# PSME2 (Proteasome activator subunit 2), Chlorocebus sabaeus [A0A0D9RU93]

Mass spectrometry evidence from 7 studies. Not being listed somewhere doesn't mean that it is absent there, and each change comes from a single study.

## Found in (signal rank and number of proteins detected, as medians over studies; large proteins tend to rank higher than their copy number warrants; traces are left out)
* COS-7 cells: rank 580 of 7900 (1 study)
* Vero E6 cells (Chlorocebus sabaeus with Severe acute respiratory syndrome coronavirus 2): rank 430 of 2900 (6 studies, 160 to 2200)
* Vero E6 cells: rank 1900 of 5100 (2 studies, 1500 to 2300)